LOC100783125 V-type proton ATPase subunit a in Glycine max

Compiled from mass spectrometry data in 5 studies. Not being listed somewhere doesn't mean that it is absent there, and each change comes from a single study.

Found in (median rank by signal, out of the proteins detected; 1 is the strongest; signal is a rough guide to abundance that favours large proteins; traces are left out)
leaf	rank 1200 of 4500 (2 studies, 1200 to 1300)
radicle	rank 1000 of 3100 (1 study)
alternative protein food	rank 1300 of 4300 (1 study)
root	rank 3700 of 5500 (1 study)